Staphylococcus aureus SAUSA300_0755 Glycolytic operon regulator [A0A0H2XJN3]

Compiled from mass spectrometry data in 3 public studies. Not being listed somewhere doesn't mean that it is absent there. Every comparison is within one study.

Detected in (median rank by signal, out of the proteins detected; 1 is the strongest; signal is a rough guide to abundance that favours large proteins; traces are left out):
* cultured cells: rank 680 of 1900 (3 studies, 650 to 1100)

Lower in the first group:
* 6 h vs 3 h of growth — cells of Staphylococcus aureus USA300 LAC grown in TSB — 1.5x (n=4)
* 16 h vs 3 h of growth — cells of Staphylococcus aureus USA300 LAC grown in TSB — 1.6x (n=4)